**Protein content of mouse liver under a low-fat diet [1-365 of 4752]**

Whole livers from mice fed a low-fat diet were homogenized, lysed in SDS and digested on S-Trap columns. The total digest was analysed by label-free data-independent acquisition. These mice are the lean reference group in a study of how the liver controls glucose balance, which centres on the hepatic E3 ubiquitin ligase FBXO21.

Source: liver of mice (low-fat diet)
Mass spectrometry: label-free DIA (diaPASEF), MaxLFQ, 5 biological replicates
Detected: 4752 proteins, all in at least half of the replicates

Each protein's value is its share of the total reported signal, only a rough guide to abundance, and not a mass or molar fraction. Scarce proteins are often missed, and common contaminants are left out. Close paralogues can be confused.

Cps1, Carbamoyl-phosphate synthase [ammonia], mitochondrial [Q8C196] — 1.7%
Gstm1, Glutathione S-transferase Mu 1 [P10649] — 1.2%
Atp5f1b, ATP synthase F(1) complex catalytic subunit beta, mitochondrial [P56480] — 0.66%
Ces3a, Carboxylesterase 3A [Q63880] — 0.64%
Fasn, Fatty acid synthase [P19096] — 0.63%
Ephx2, Bifunctional epoxide hydrolase 2 [P34914] — 0.59%
Gapdh, Glyceraldehyde-3-phosphate dehydrogenase [P16858] — 0.59%
H2ac1 [L7MTW0] — 0.56%
Bhmt, Betaine--homocysteine S-methyltransferase 1 [O35490] — 0.56%
Arg1, Arginase-1 [Q61176] — 0.55%
Eno1, Alpha-enolase [P17182] — 0.54%
Prdx6 [F6X233] — 0.52%
Hmgcs2, Hydroxymethylglutaryl-CoA synthase, mitochondrial [P54869] — 0.51%
Aldh2, Aldehyde dehydrogenase, mitochondrial [P47738] — 0.51%
Hspd1, 60 kDa heat shock protein, mitochondrial [P63038] — 0.5%
Adh1, Alcohol dehydrogenase 1 [P00329] — 0.49%
Adk, Adenosine kinase [P55264] — 0.48%
Gstz1, Maleylacetoacetate isomerase [Q9WVL0] — 0.46%
Atp5pb, ATP synthase peripheral stalk subunit b, mitochondrial [Q9CQQ7] — 0.45%
Ass1, Argininosuccinate synthase [P16460] — 0.44%
Ca3, Carbonic anhydrase 3 [P16015] — 0.43%
Aldob, Fructose-bisphosphate aldolase B [Q91Y97] — 0.41%
Ywhag, 14-3-3 protein gamma [P61982] — 0.41%
Gsta3, Glutathione S-transferase A3 [P30115] — 0.41%
Ldha, L-lactate dehydrogenase [A0A1B0GSX0] — 0.41%
Fbp1, Fructose-1,6-bisphosphatase 1 [Q9QXD6] — 0.4%
H4c1, Histone H4 [P62806] — 0.39%
Ppia, Peptidyl-prolyl cis-trans isomerase A [P17742] — 0.39%
Etfa, Electron transfer flavoprotein subunit alpha, mitochondrial [Q99LC5] — 0.39%
Acaa2, 3-ketoacyl-CoA thiolase, mitochondrial [Q8BWT1] — 0.39%
P4hb, Protein disulfide-isomerase [P09103] — 0.39%
Cyp2d10, Cytochrome P450 2D10 [P24456] — 0.37%
Alb, Albumin [P07724] — 0.37%
Otc, Ornithine transcarbamylase, mitochondrial [P11725] — 0.37%
Aldh1a1, Aldehyde dehydrogenase 1A1 [P24549] — 0.37%
H2bc12, Histone H2B type 1-K [Q8CGP1] — 0.37%
Hadha, Trifunctional enzyme subunit alpha, mitochondrial [Q8BMS1] — 0.36%
Ahcy, Adenosylhomocysteinase [P50247] — 0.36%
Sod1, Superoxide dismutase [Cu-Zn] [P08228] — 0.35%
Tkfc, Triokinase/FMN cyclase [Q8VC30] — 0.33%
Slc27a2, Long-chain fatty acid transport protein 2 [O35488] — 0.33%
Acaa1b, 3-ketoacyl-CoA thiolase B, peroxisomal [Q8VCH0] — 0.33%
Cat, Catalase [P24270] — 0.33%
Me1, NADP-dependent malic enzyme [P06801] — 0.32%
Rps7, Small ribosomal subunit protein eS7 [P62082] — 0.32%
Mup7, Major urinary protein 7 [L7MUC7] — 0.32%
Ces1d, Carboxylesterase 1D [Q8VCT4] — 0.32%
Atp5f1a, ATP synthase F(1) complex subunit alpha, mitochondrial [Q03265] — 0.31%
Tkt, Transketolase [P40142] — 0.3%
Hba-a1 [F7CAD4] — 0.3%
Aldh1l1, Cytosolic 10-formyltetrahydrofolate dehydrogenase [Q8R0Y6] — 0.3%
Hgd, Homogentisate 1,2-dioxygenase [O09173] — 0.3%
Dbi, Acyl-CoA-binding protein [P31786] — 0.3%
Uox, Uricase [P25688] — 0.29%
Cyp2d9, Cytochrome P450 2D9 [P11714] — 0.29%
Aldh4a1, Delta-1-pyrroline-5-carboxylate dehydrogenase, mitochondrial [Q8CHT0] — 0.29%
Cyp27a1, Sterol 26-hydroxylase, mitochondrial [Q9DBG1] — 0.29%
Scp2, Sterol carrier protein 2 [P32020] — 0.29%
Fah, Fumarylacetoacetase [P35505] — 0.28%
Cyb5r3, NADH-cytochrome b5 reductase 3 [Q9DCN2] — 0.28%
Rgn, Regucalcin [Q64374] — 0.28%
Krt18, Keratin, type I cytoskeletal 18 [P05784] — 0.28%
Hadh, Hydroxyacyl-coenzyme A dehydrogenase, mitochondrial [Q61425] — 0.27%
Abcd3, ATP-binding cassette sub-family D member 3 [P55096] — 0.27%
Khk, Ketohexokinase [A0A0J9YU79] — 0.27%
Gnmt, Glycine N-methyltransferase [Q9QXF8] — 0.26%
Fabp1, Fatty acid-binding protein, liver [P12710] — 0.25%
Sord, Sorbitol dehydrogenase [Q64442] — 0.25%
Pklr, Pyruvate kinase [G3X925] — 0.25%
Aldh8a1, 2-aminomuconic semialdehyde dehydrogenase [Q8BH00] — 0.25%
Sdha, Succinate dehydrogenase [ubiquinone] flavoprotein subunit, mitochondrial [Q8K2B3] — 0.24%
Haao, 3-hydroxyanthranilate 3,4-dioxygenase [Q78JT3] — 0.24%
Mif, Macrophage migration inhibitory factor [P34884] — 0.24%
Acly [F6W1W7] — 0.24%
Glo1, Lactoylglutathione lyase [Q9CPU0] — 0.24%
Got1, Aspartate aminotransferase, cytoplasmic [P05201] — 0.24%
Pc, Pyruvate carboxylase, mitochondrial [Q05920] — 0.24%
Mtco2, Cytochrome c oxidase subunit 2 [P00405] — 0.23%
Hba, Hemoglobin subunit alpha [P01942] — 0.23%
Gpd1, Glycerol-3-phosphate dehydrogenase [NAD(+)], cytoplasmic [P13707] — 0.23%
Prdx5, Peroxiredoxin-5, mitochondrial [P99029] — 0.23%
Mdh1, Malate dehydrogenase, cytoplasmic [P14152] — 0.23%
Mttp, Microsomal triglyceride transfer protein large subunit [O08601] — 0.23%
Tst, Thiosulfate sulfurtransferase [P52196] — 0.22%
Pgm1, Phosphoglucomutase-1 [Q9D0F9] — 0.22%
Selenbp1, Methanethiol oxidase [P17563] — 0.22%
Gstp1, Glutathione S-transferase P 1 [P19157] — 0.22%
Sult2a8, Sulfotransferase 2A8 [Q8BGL3] — 0.22%
Asl, Argininosuccinate lyase [Q91YI0] — 0.22%
Slc25a13, Electrogenic aspartate/glutamate antiporter SLC25A13, mitochondrial [Q9QXX4] — 0.22%
Hmgcl, Hydroxymethylglutaryl-CoA lyase, mitochondrial [P38060] — 0.21%
Ces1f, Carboxylesterase 1F [Q91WU0] — 0.21%
Slc27a5, Long-chain fatty acid transport protein 5 [Q4LDG0] — 0.21%
Rida, 2-iminobutanoate/2-iminopropanoate deaminase [P52760] — 0.21%
Atp5pd, ATP synthase peripheral stalk subunit d, mitochondrial [Q9DCX2] — 0.21%
Ugt1a9, UDP-glucuronosyltransferase 1A9 [Q62452] — 0.21%
Mdh2, Malate dehydrogenase, mitochondrial [P08249] — 0.21%
Ugt2b17, UDP-glucuronosyltransferase 2B17 [P17717] — 0.21%
Sec14l2, SEC14-like protein 2 [Q99J08] — 0.21%
Mgst1, Microsomal glutathione S-transferase 1 [Q91VS7] — 0.2%
Abat, 4-aminobutyrate aminotransferase, mitochondrial [P61922] — 0.2%
Pbld2, Phenazine biosynthesis-like domain-containing protein 2 [Q9CXN7] — 0.2%
Ftcd, Formimidoyltransferase-cyclodeaminase [Q91XD4] — 0.2%
Actb, Actin, cytoplasmic 1 [P60710] — 0.2%
Ddt, D-dopachrome decarboxylase [O35215] — 0.2%
Acta2, Actin, aortic smooth muscle [P62737] — 0.2%
Acsl1, Long-chain-fatty-acid--CoA ligase 1 [P41216] — 0.19%
Idh1, Isocitrate dehydrogenase [NADP] cytoplasmic [O88844] — 0.19%
Acat1, Acetyl-CoA acetyltransferase, mitochondrial [Q8QZT1] — 0.19%
Aco1, Cytoplasmic aconitate hydratase [P28271] — 0.19%
Glud1, Glutamate dehydrogenase 1, mitochondrial [P26443] — 0.19%
Hspa2, Heat shock-related 70 kDa protein 2 [P17156] — 0.19%
Ywhae, 14-3-3 protein epsilon [P62259] — 0.19%
Mup14, Major urinary protein 14 [B8JI96] — 0.18%
Sds, L-serine dehydratase/L-threonine deaminase [Q8VBT2] — 0.18%
Ces3b, Carboxylesterase 3B [Q8VCU1] — 0.18%
Hsd17b10 [F7CGH1] — 0.18%
Pygl, Glycogen phosphorylase, liver form [Q9ET01] — 0.17%
Slc25a5, ADP/ATP translocase 2 [P51881] — 0.17%
Aass, Alpha-aminoadipic semialdehyde synthase, mitochondrial [Q99K67] — 0.17%
Pcbd1, Pterin-4-alpha-carbinolamine dehydratase [P61458] — 0.17%
Acox1, Peroxisomal acyl-coenzyme A oxidase 1 [Q9R0H0] — 0.17%
Eef2, Elongation factor 2 [P58252] — 0.17%
Gpi, Glucose-6-phosphate isomerase [P06745] — 0.17%
Dhdh, Trans-1,2-dihydrobenzene-1,2-diol dehydrogenase [Q9DBB8] — 0.17%
Hsp90ab1, Heat shock protein HSP 90-beta [P11499] — 0.17%
Mat1a, S-adenosylmethionine synthase isoform type-1 [Q91X83] — 0.17%
Hspe1, 10 kDa heat shock protein, mitochondrial [Q64433] — 0.17%
Eef1a1, Elongation factor 1-alpha 1 [P10126] — 0.16%
Ugt2b36 [F6TZJ3] — 0.16%
Prdx1, Peroxiredoxin-1 [P35700] — 0.16%
Atp5mg, ATP synthase F(0) complex subunit g, mitochondrial [Q9CPQ8] — 0.16%
Eci1, Enoyl-CoA delta isomerase 1, mitochondrial [P42125] — 0.16%
Akr1c6, Estradiol 17 beta-dehydrogenase 5 [P70694] — 0.16%
Nudt7, Peroxisomal coenzyme A diphosphatase NUDT7 [Q99P30] — 0.16%
Pgk1, Phosphoglycerate kinase 1 [P09411] — 0.16%
Rps4x, Small ribosomal subunit protein eS4 [P62702] — 0.16%
Tpi1, Triosephosphate isomerase [P17751] — 0.16%
Dmgdh, Dimethylglycine dehydrogenase, mitochondrial [Q9DBT9] — 0.16%
Akr1a1, Aldo-keto reductase family 1 member A1 [Q9JII6] — 0.15%
Sult1a1, Sulfotransferase [E9QNL5] — 0.15%
Uroc1, Urocanate hydratase [Q8VC12] — 0.15%
H2ax, Histone H2AX [P27661] — 0.15%
Cox6a1, Cytochrome c oxidase subunit 6A1, mitochondrial [P43024] — 0.15%
Phb2, Prohibitin-2 [O35129] — 0.14%
Nme1nme2, Nucleoside diphosphate kinase [E9PZF0] — 0.14%
Ehhadh, Peroxisomal bifunctional enzyme [Q9DBM2] — 0.14%
Tuba1c, Tubulin alpha-1C chain [P68373] — 0.14%
Serpina1d, Alpha-1-antitrypsin 1-4 [Q00897] — 0.14%
Hspa5, Endoplasmic reticulum chaperone BiP [P20029] — 0.14%
Fh, Fumarate hydratase, mitochondrial [P97807] — 0.14%
Cyb5a, Cytochrome b5 [P56395] — 0.14%
Acsl5, Long-chain-fatty-acid--CoA ligase 5 [Q8JZR0] — 0.14%
Acat2, Acetyl-CoA acetyltransferase, cytosolic [Q8CAY6] — 0.14%
Pfn1, Profilin-1 [P62962] — 0.14%
Ppa1, Inorganic pyrophosphatase [Q9D819] — 0.14%
Acsm1, Acyl-coenzyme A synthetase ACSM1, mitochondrial [Q91VA0] — 0.14%
Ugp2, UTP--glucose-1-phosphate uridylyltransferase [Q91ZJ5] — 0.14%
Gpx1, Glutathione peroxidase 1 [P11352] — 0.14%
Serpina3m, Serine protease inhibitor A3M [Q03734] — 0.14%
Glyat, Glycine N-acyltransferase [Q91XE0] — 0.14%
Prdx2, Peroxiredoxin-2 [Q61171] — 0.14%
Sardh, Sarcosine dehydrogenase, mitochondrial [Q99LB7] — 0.14%
Hadhb, Trifunctional enzyme subunit beta, mitochondrial [Q99JY0] — 0.14%
Comt, Catechol O-methyltransferase [O88587] — 0.14%
Hsp90b1, Endoplasmin [P08113] — 0.13%
Atp5mf, ATP synthase F(0) complex subunit f, mitochondrial [P56135] — 0.13%
Uqcrc2, Cytochrome b-c1 complex subunit 2, mitochondrial [Q9DB77] — 0.13%
Hist2h2aa1, Histone H2A type 2-A [Q6GSS7] — 0.13%
Ces2a, Pyrethroid hydrolase Ces2a [Q8QZR3] — 0.13%
Glul, Glutamine synthetase [P15105] — 0.13%
Cltc, Clathrin heavy chain 1 [Q68FD5] — 0.13%
Decr1, 2,4-dienoyl-CoA reductase [(3E)-enoyl-CoA-producing], mitochondrial [Q9CQ62] — 0.13%
Got2, Aspartate aminotransferase, mitochondrial [P05202] — 0.13%
Cth, Cystathionine gamma-lyase [Q8VCN5] — 0.13%
Hsd11b1, 11-beta-hydroxysteroid dehydrogenase 1 [P50172] — 0.13%
Actbl2, Beta-actin-like protein 2 [Q8BFZ3] — 0.13%
Inmt, Indolethylamine N-methyltransferase [P40936] — 0.13%
Aldh3a2, Aldehyde dehydrogenase family 3 member A2 [P47740] — 0.13%
Mthfd1, C-1-tetrahydrofolate synthase, cytoplasmic [Q922D8] — 0.13%
Blvrb, Flavin reductase (NADPH) [Q923D2] — 0.13%
Pgam1, Phosphoglycerate mutase 1 [Q9DBJ1] — 0.13%
Mettl26, Methyltransferase-like 26 [Q9DCS2] — 0.12%
Phb1, Prohibitin 1 [P67778] — 0.12%
Tuba4a, Tubulin alpha-4A chain [P68368] — 0.12%
Apoa1, Apolipoprotein A-I [Q00623] — 0.12%
Slc25a3, Solute carrier family 25 member 3 [Q8VEM8] — 0.12%
Cyp2f2, Cytochrome P450 2F2 [P33267] — 0.12%
Hal, Histidine ammonia-lyase [P35492] — 0.12%
Rps10, Small ribosomal subunit protein eS10 [P63325] — 0.12%
Pnp [F7C6X5] — 0.12%
Ugt2b1 [F7CQL9] — 0.12%
Atp5po, ATP synthase peripheral stalk subunit OSCP, mitochondrial [Q9DB20] — 0.12%
Hspa8, Heat shock cognate 71 kDa protein [P63017] — 0.12%
Pter, N-acetyltaurine hydrolase [Q60866] — 0.12%
Rpl7, Large ribosomal subunit protein uL30 [P14148] — 0.11%
Ndrg2, Protein NDRG2 [Q9QYG0] — 0.11%
Slc25a10, Mitochondrial dicarboxylate carrier [Q9QZD8] — 0.11%
Aldh6a1, Methylmalonate-semialdehyde/malonate-semialdehyde dehydrogenase [acylating], mitochondrial [Q9EQ20] — 0.11%
Gapdhs, Glyceraldehyde-3-phosphate dehydrogenase, testis-specific [Q64467] — 0.11%
Acads, Short-chain specific acyl-CoA dehydrogenase, mitochondrial [Q07417] — 0.11%
Anxa5, Annexin A5 [P48036] — 0.11%
Ivd, Isovaleryl-CoA dehydrogenase, mitochondrial [Q9JHI5] — 0.11%
Actn1, Alpha-actinin-1 [Q7TPR4] — 0.11%
Sod2, Superoxide dismutase [Mn], mitochondrial [P09671] — 0.11%
Ak3, GTP:AMP phosphotransferase AK3, mitochondrial [Q9WTP7] — 0.11%
H1-3, Histone H1.3 [P43277] — 0.11%
Tmt1b, Thiol S-methyltransferase TMT1B [Q9DD20] — 0.11%
Glyctk, Glycerate kinase [A0A0R4J1H2] — 0.11%
Myl6, Myosin light polypeptide 6 [Q60605] — 0.11%
Ugt1a1, UDP-glucuronosyltransferase 1A1 [Q63886] — 0.11%
Ndufa4, Cytochrome c oxidase subunit NDUFA4 [Q62425] — 0.1%
Nme1, Nucleoside diphosphate kinase A [P15532] — 0.1%
Mtnd4, NADH-ubiquinone oxidoreductase chain 4 [P03911] — 0.1%
Vcp, Transitional endoplasmic reticulum ATPase [Q01853] — 0.1%
Krt8, Keratin, type II cytoskeletal 8 [P11679] — 0.1%
Qdpr, Dihydropteridine reductase [Q8BVI4] — 0.1%
Atp5f1d, ATP synthase F(1) complex subunit delta, mitochondrial [Q9D3D9] — 0.1%
Gdi2, Rab GDP dissociation inhibitor beta [Q61598] — 0.1%
Naprt, Nicotinate phosphoribosyltransferase [Q8CC86] — 0.1%
Rdh7, Retinol dehydrogenase 7 [O88451] — 0.1%
Acadl, Long-chain specific acyl-CoA dehydrogenase, mitochondrial [A0A0R4J083] — 0.1%
Oplah, 5-oxoprolinase [Q8K010] — 0.099%
Bdh1, D-beta-hydroxybutyrate dehydrogenase, mitochondrial [Q80XN0] — 0.098%
Cyp2e1, Cytochrome P450 2E1 [Q05421] — 0.098%
Park7, Parkinson disease protein 7 homolog [Q99LX0] — 0.098%
Tubb4b, Tubulin beta-4B chain [P68372] — 0.097%
H2az1, Histone H2A.Z [P0C0S6] — 0.097%
Hspa9, Stress-70 protein, mitochondrial [P38647] — 0.097%
Aco2, Aconitate hydratase, mitochondrial [Q99KI0] — 0.097%
Suclg2, Succinate--CoA ligase [GDP-forming] subunit beta, mitochondrial [Q9Z2I8] — 0.096%
Hpd, 4-hydroxyphenylpyruvate dioxygenase [P49429] — 0.096%
Dld, Dihydrolipoyl dehydrogenase, mitochondrial [O08749] — 0.096%
Dpys, Dihydropyrimidinase [Q9EQF5] — 0.096%
Uqcrc1, Cytochrome b-c1 complex subunit 1, mitochondrial [Q9CZ13] — 0.095%
Cct6a, T-complex protein 1 subunit zeta [P80317] — 0.094%
Acadvl, Very long-chain specific acyl-CoA dehydrogenase, mitochondrial [P50544] — 0.093%
Atp5me, ATP synthase F(0) complex subunit e, mitochondrial [Q06185] — 0.092%
Ndufa9, NADH dehydrogenase [ubiquinone] 1 alpha subcomplex subunit 9, mitochondrial [Q9DC69] — 0.092%
Ctsb, Cathepsin B [P10605] — 0.092%
Rpsa, Small ribosomal subunit protein uS2 [P14206] — 0.092%
Dlat, Dihydrolipoyllysine-residue acetyltransferase component of pyruvate dehydrogenase complex, mitochondrial [Q8BMF4] — 0.091%
Esd, S-formylglutathione hydrolase [H3BKH6] — 0.091%
H1-4, Histone H1.4 [P43274] — 0.091%
Rps17, Small ribosomal subunit protein eS17 [P63276] — 0.091%
Cox5b, Cytochrome c oxidase subunit 5B, mitochondrial [P19536] — 0.091%
Gckr, Glucokinase regulatory protein [Q91X44] — 0.091%
Cyp3a44 [F6TT74] — 0.09%
Lap3, Cytosol aminopeptidase [Q9CPY7] — 0.09%
Baat, Bile acid-CoA:amino acid N-acyltransferase [Q91X34] — 0.089%
Acox2, Peroxisomal acyl-coenzyme A oxidase 2 [Q9QXD1] — 0.089%
Shmt1, Serine hydroxymethyltransferase [G3UZ26] — 0.089%
Echs1, Enoyl-CoA hydratase, mitochondrial [Q8BH95] — 0.089%
Hnrnpa2b1, Heterogeneous nuclear ribonucleoproteins A2/B1 [O88569] — 0.089%
Gc, Vitamin D-binding protein [P21614] — 0.088%
Psmb2, Proteasome subunit beta type-2 [Q9R1P3] — 0.088%
Calr, Calreticulin [P14211] — 0.088%
Cap1, Adenylyl cyclase-associated protein 1 [P40124] — 0.088%
Mup22 [A0A1D5RMC6] — 0.088%
Gulo, L-gulonolactone oxidase [P58710] — 0.087%
Ftl1 [A0A1Y7VJR9] — 0.087%
Etnppl, Ethanolamine-phosphate phospho-lyase [Q8BWU8] — 0.087%
Ndufs1, NADH-ubiquinone oxidoreductase 75 kDa subunit, mitochondrial [Q91VD9] — 0.086%
Arf4, ADP-ribosylation factor 4 [E9Q798] — 0.086%
Mtarc2, Mitochondrial amidoxime reducing component 2 [Q922Q1] — 0.086%
Pah, Phenylalanine-4-hydroxylase [P16331] — 0.086%
Galm, Galactose mutarotase [Q8K157] — 0.085%
Ywhaz, 14-3-3 protein zeta/delta [P63101] — 0.084%
Oat, Ornithine aminotransferase, mitochondrial [P29758] — 0.083%
Atp5f1c [F7CUQ9] — 0.083%
Alad, Delta-aminolevulinic acid dehydratase [P10518] — 0.083%
Fdps, Farnesyl pyrophosphate synthase [Q920E5] — 0.082%
Rps18, Small ribosomal subunit protein uS13 [P62270] — 0.082%
Hint1, Adenosine 5'-monophosphoramidase HINT1 [P70349] — 0.082%
Dbt, Lipoamide acyltransferase component of branched-chain alpha-keto acid dehydrogenase complex, mitochondrial [P53395] — 0.082%
Fdx1, Adrenodoxin, mitochondrial [P46656] — 0.081%
Acsf2, Medium-chain acyl-CoA ligase ACSF2, mitochondrial [Q8VCW8] — 0.081%
Gbe1, 1,4-alpha-glucan-branching enzyme [Q9D6Y9] — 0.081%
Pdia3, Protein disulfide-isomerase A3 [P27773] — 0.081%
Ces1e, Carboxylesterase 1E [Q64176] — 0.08%
Etfb, Electron transfer flavoprotein subunit beta [Q9DCW4] — 0.08%
Rdx, Radixin [A0A5F8MPB9] — 0.08%
Ak2, Adenylate kinase 2, mitochondrial [Q9WTP6] — 0.079%
Hacl1, 2-hydroxyacyl-CoA lyase 1 [Q9QXE0] — 0.079%
Txn, Thioredoxin [P10639] — 0.079%
Psmc4, 26S proteasome regulatory subunit 6B [P54775] — 0.078%
Akr1c12 [F6VFL8] — 0.078%
Isoc2a, Isochorismatase domain-containing protein 2A [P85094] — 0.078%
Gcdh, Glutaryl-CoA dehydrogenase, mitochondrial [A0A0A0MQ68] — 0.077%
Rpn2, Dolichyl-diphosphooligosaccharide--protein glycosyltransferase subunit 2 [Q9DBG6] — 0.077%
Bphl, Serine hydrolase BPHL [Q8R164] — 0.076%
Rps14, Small ribosomal subunit protein uS11 [P62264] — 0.076%
Nipsnap1, Protein NipSnap homolog 1 [O55125] — 0.076%
Ddost, Dolichyl-diphosphooligosaccharide--protein glycosyltransferase 48 kDa subunit [O54734] — 0.076%
Pebp1, Phosphatidylethanolamine-binding protein 1 [P70296] — 0.075%
Stard10, START domain-containing protein 10 [E9PVP0] — 0.075%
Hdhd3, Haloacid dehalogenase-like hydrolase domain-containing protein 3 [Q9CYW4] — 0.075%
Uqcrb [F6TY40] — 0.074%
Ugt2a3, UDP-glucuronosyltransferase 2A3 [Q8BWQ1] — 0.074%
Ndufb10, NADH dehydrogenase [ubiquinone] 1 beta subcomplex subunit 10 [Q9DCS9] — 0.074%
Aldh7a1, Alpha-aminoadipic semialdehyde dehydrogenase [Q9DBF1] — 0.074%
Echdc2, Enoyl-CoA hydratase domain-containing protein 2, mitochondrial [Q3TLP5] — 0.073%
Sdhb, Succinate dehydrogenase [ubiquinone] iron-sulfur subunit, mitochondrial [Q9CQA3] — 0.073%
Acaa1a, 3-ketoacyl-CoA thiolase A, peroxisomal [Q921H8] — 0.073%
Pmpca, Mitochondrial-processing peptidase subunit alpha [Q9DC61] — 0.073%
Hsd17b11, Estradiol 17-beta-dehydrogenase 11 [Q9EQ06] — 0.072%
Abhd14b, Putative protein-lysine deacylase ABHD14B [E9QN99] — 0.072%
Pxmp2 [F7B9B0] — 0.072%
Atp6v1a, V-type proton ATPase catalytic subunit A [P50516] — 0.072%
Hsd17b4, Peroxisomal multifunctional enzyme type 2 [P51660] — 0.072%
Apoa2, Apolipoprotein A-II [P09813] — 0.072%
Agl, Glycogen debranching enzyme [F8VPN4] — 0.072%
Rrbp1, Ribosome-binding protein 1 [A2AVJ7] — 0.071%
Urah, 5-hydroxyisourate hydrolase [Q9CRB3] — 0.071%
Tubb6, Tubulin beta-6 chain [Q922F4] — 0.071%
Cox5a, Cytochrome c oxidase subunit 5A, mitochondrial [P12787] — 0.071%
Akr1d1, Aldo-keto reductase family 1 member D1 [Q8VCX1] — 0.071%
Actr3, Actin-related protein 3 [Q99JY9] — 0.07%
Anxa6, Annexin A6 [P14824] — 0.069%
Cmbl, Carboxymethylenebutenolidase homolog [Q8R1G2] — 0.069%
Fggy, FGGY carbohydrate kinase domain-containing protein [A2AJL3] — 0.069%
Ywhab, 14-3-3 protein beta/alpha [Q9CQV8] — 0.069%
Rps3a, Small ribosomal subunit protein eS1 [P97351] — 0.069%
Elovl2, Very long chain fatty acid elongase 2 [Q9JLJ4] — 0.068%
Rpl13, Large ribosomal subunit protein eL13 [P47963] — 0.068%
Nqo2, Ribosyldihydronicotinamide dehydrogenase [quinone] [Q9JI75] — 0.067%
Ndufa13, NADH dehydrogenase [ubiquinone] 1 alpha subcomplex subunit 13 [Q9ERS2] — 0.067%
Rps15, Small ribosomal subunit protein uS19 [P62843] — 0.066%
Pgd, 6-phosphogluconate dehydrogenase, decarboxylating [Q9DCD0] — 0.066%
Rpl31, Large ribosomal subunit protein eL31 [P62900] — 0.066%
Cyp2c29, Cytochrome P450 2C29 [Q64458] — 0.066%
Slco1b2, Solute carrier organic anion transporter family member 1B2 [Q9JJL3] — 0.065%
Ogdh, 2-oxoglutarate dehydrogenase complex component E1 [Q60597] — 0.065%
Rpl18, Large ribosomal subunit protein eL18 [P35980] — 0.065%
Akr1c14 [F6SGA6] — 0.065%
Dhrs1, Dehydrogenase/reductase SDR family member 1 [Q99L04] — 0.065%
Kmo, Kynurenine 3-monooxygenase [Q91WN4] — 0.065%
Slco1a1, Solute carrier organic anion transporter family member 1A1 [Q9QXZ6] — 0.065%
Cyc1, Cytochrome c1, heme protein, mitochondrial [Q9D0M3] — 0.065%
Eif4a1, Eukaryotic initiation factor 4A-I [P60843] — 0.065%
Uqcrfs1, Cytochrome b-c1 complex subunit Rieske, mitochondrial [Q9CR68] — 0.064%
Ca2, Carbonic anhydrase 2 [P00920] — 0.064%
Ces2e, Pyrethroid hydrolase Ces2e [Q8BK48] — 0.064%
Cyp2d26, Cytochrome P450 [A0A0R4IZY2] — 0.064%
Cct2, T-complex protein 1 subunit beta [P80314] — 0.064%
Pnpo, Pyridoxine-5'-phosphate oxidase [Q91XF0] — 0.064%
Ndufb6, NADH dehydrogenase [ubiquinone] 1 beta subcomplex subunit 6 [Q3UIU2] — 0.064%
Snrpd1, Small nuclear ribonucleoprotein Sm D1 [P62315] — 0.064%
Adh5, Alcohol dehydrogenase class-3 [P28474] — 0.063%
Uba1, Ubiquitin-like modifier-activating enzyme 1 [Q02053] — 0.063%
Ttr, Transthyretin [P07309] — 0.063%
Rpl11, Large ribosomal subunit protein uL5 [A2BH06] — 0.063%
Ugt2b34 [F7CQN3] — 0.063%
Cox4i1, Cytochrome c oxidase subunit 4 isoform 1, mitochondrial [P19783] — 0.063%
Psme1, Proteasome activator complex subunit 1 [P97371] — 0.063%
Aox3, Aldehyde oxidase 3 [G3X982] — 0.063%
Aifm1, Apoptosis-inducing factor 1, mitochondrial [Q9Z0X1] — 0.063%
Mpc2, Mitochondrial pyruvate carrier 2 [Q9D023] — 0.063%
Gstm2, Glutathione S-transferase Mu 2 [P15626] — 0.062%
Mtatp8, ATP synthase F(0) complex subunit 8 [P03930] — 0.062%
Cfl1, Cofilin-1 [P18760] — 0.062%
Pccb, Propionyl-CoA carboxylase beta chain, mitochondrial [Q99MN9] — 0.061%
Rnf214, RING finger protein 214 [Q8BFU3] — 0.061%
Rplp2, Large ribosomal subunit protein P2 [P99027] — 0.061%
Ndufs8, NADH dehydrogenase [ubiquinone] iron-sulfur protein 8, mitochondrial [Q8K3J1] — 0.061%

Urea-cycle enzymes (Cps1, Arg1, Ass1, Otc), methionine-cycle enzymes (Bhmt, Ahcy) and gluconeogenic enzymes (Fbp1, Aldob) rank high, as expected for hepatocytes. Beta-globin is among the most abundant proteins because liver holds a large volume of blood. The abundant histones reflect the nuclei in a whole-tissue lysate.